PAK5, Serine/threonine-protein kinase PAK 5, Homo sapiens

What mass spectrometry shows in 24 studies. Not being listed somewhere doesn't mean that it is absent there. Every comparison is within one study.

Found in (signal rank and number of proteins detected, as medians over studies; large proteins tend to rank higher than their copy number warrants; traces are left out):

diffuse intrinsic pontine glioma cells — rank 110 of 2600 (1 study)
lung microvascular endothelial cells — rank 1500 of 4600 (1 study)
cortical organoids — rank 2300 of 6100 (1 study)
iPSC-derived dopaminergic neurons — rank 2900 of 8800 (1 study)
prefrontal cortex — rank 2900 of 8500 (1 study)
HFFF-TERT fibroblasts (Homo sapiens with human cytomegalovirus) — rank 2600 of 5800 (1 study)
induced neurons — rank 3100 of 7600 (3 studies, 2400 to 4900)
iPSC-derived cortical neurons — rank 2400 of 4600 (1 study)
premotor cortex — rank 2500 of 3700 (1 study)
cerebral cortex — rank 3100 of 5600 (1 study)
iPSC-derived neurons — rank 3900 of 6800 (2 studies, 3300 to 4400)
temporal cortex — rank 3600 of 5300 (1 study)
white matter — rank 4200 of 6900 (1 study)
iPSC-derived neuronal cells — rank 4400 of 7600 (1 study)
telencephalic organoids — rank 4000 of 5900 (1 study)
iPSC-derived neural cells — rank 5000 of 8300 (1 study)
SH-SY5Y cells — rank 5300 of 8500 (2 studies, 4800 to 5900)
BE(2)-C cells — rank 5000 of 7400 (1 study)

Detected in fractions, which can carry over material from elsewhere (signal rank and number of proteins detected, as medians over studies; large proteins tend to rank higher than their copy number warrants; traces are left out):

angular gyrus, sarkosyl-insoluble fraction — rank 1700 of 7500 (1 study)

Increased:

cortical organoids (IDMA medium) vs undifferentiated iPSCs, in 10-week cortical organoids differentiated from human induced pluripotent stem cells vs human induced pluripotent stem cells (UCLiOO017-A-1 line): quantified only in IDMA organoid (n=3)
cortical organoids (BrainPhys medium) vs undifferentiated iPSCs, in 10-week cortical organoids differentiated from human induced pluripotent stem cells vs human induced pluripotent stem cells (UCLiOO017-A-1 line): quantified only in BrainPhys organoid (n=3)
14 days of differentiation (PBS) vs undifferentiated, in human neural stem cells differentiated in culture for 14 days vs human neural stem cells in culture: quantified only in PBS (n=3)
Ngn2-induced neurons (18 days) vs hiPSCs, in human hiPSC-derived Ngn2-induced neurons vs human hiPSCs: 5.3-fold (n=2)
day 2 vs day 0 of neuronal differentiation, in H9 human embryonic stem cells differentiating into induced neurons by NGN2 induction: 1.4-fold (n=2)
day 4 vs day 0 of neuronal differentiation, in H9 human embryonic stem cells differentiating into induced neurons by NGN2 induction: 1.3-fold (n=2)
day 8 vs day 0 of neuronal differentiation, in H9 human embryonic stem cells differentiating into induced neurons by NGN2 induction: 1.8-fold (n=2)
day 10 vs day 0 of neuronal differentiation, in H9 human embryonic stem cells differentiating into induced neurons by NGN2 induction: 2.2-fold (n=2)
day 12 vs day 0 of neuronal differentiation, in H9 human embryonic stem cells differentiating into induced neurons by NGN2 induction: 2.4-fold (n=2)
day 7 of neuronal induction vs undifferentiated iPSCs, in human iPSC-derived cells carrying doxycycline-inducible NGN2, cultured feeder-free: quantified only in Day 7 neurons (n=3)
day 14 of neuronal induction vs undifferentiated iPSCs, in human iPSC-derived cells carrying doxycycline-inducible NGN2, cultured feeder-free: quantified only in Day 14 neurons (n=3)
day 7 of neuronal differentiation vs undifferentiated iPSCs, in human KOLF2.1J iPSCs differentiated into neurons in culture: 5.9-fold (n=5)
day 10 of neuronal differentiation vs undifferentiated iPSCs, in human KOLF2.1J iPSCs differentiated into neurons in culture: 13-fold (n=5)
day 14 of neuronal differentiation vs undifferentiated iPSCs, in human KOLF2.1J iPSCs differentiated into neurons in culture: 15-fold (n=5)
day 21 of neuronal differentiation vs undifferentiated iPSCs, in human KOLF2.1J iPSCs differentiated into neurons in culture: 16-fold (n=5)
day 28 of neuronal differentiation vs undifferentiated iPSCs, in human KOLF2.1J iPSCs differentiated into neurons in culture: 18-fold (n=5)
day 90 vs day 60, in intact dorsal forebrain-enriched telencephalic organoids grown from human H9 embryonic stem cells: 1.4-fold (n=3)

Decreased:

ATG12 knockout vs wild type, in day-12 induced neurons derived from human H9 embryonic stem cells: 1.4-fold (n=3)